## RSAD2 (Inflammatory response protein 6), Sus scrofa [A0A287B6T9]

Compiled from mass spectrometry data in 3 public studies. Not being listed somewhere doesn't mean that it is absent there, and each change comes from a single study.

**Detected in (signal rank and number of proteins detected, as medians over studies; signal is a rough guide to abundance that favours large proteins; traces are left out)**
stomach fundus  #1600 of 2400 (1 study)
endometrium  #3000 of 5100 (1 study)

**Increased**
lung biopsies of anaesthetised Yorkshire pigs | endpoint after lipopolysaccharide-induced lung injury vs before injury | quantified only in LPS endpoint (n=5)